**Metabolites identified in honey ethanol extract**

Honey made by honey bees (Apis mellifera) was extracted with ethanol and profiled by reverse-phase liquid chromatography with positive-mode tandem mass spectrometry, and compounds were named by spectral library matching. Apart from sugars, honey carries small amounts of plant-derived phenolics from nectar and propolis, and these vary with floral source.

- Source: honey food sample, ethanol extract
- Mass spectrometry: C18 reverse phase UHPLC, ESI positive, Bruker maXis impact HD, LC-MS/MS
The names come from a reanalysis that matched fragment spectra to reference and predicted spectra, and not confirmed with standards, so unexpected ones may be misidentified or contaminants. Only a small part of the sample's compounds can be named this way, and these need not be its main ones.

- 3-O-Methylquercetin
- Isosakuranetin
- Kynurenic acid
- Pinocembrin
- Sakuranetin
- Tyrosine

Pinocembrin, sakuranetin, isosakuranetin and 3-O-methylquercetin are flavonoids typical of propolis and honey. Kynurenic acid, a tryptophan metabolite, is known from some honeys, chestnut honey in particular. The floral origin of this honey is not stated, so the flavonoid profile may not be typical of all honeys.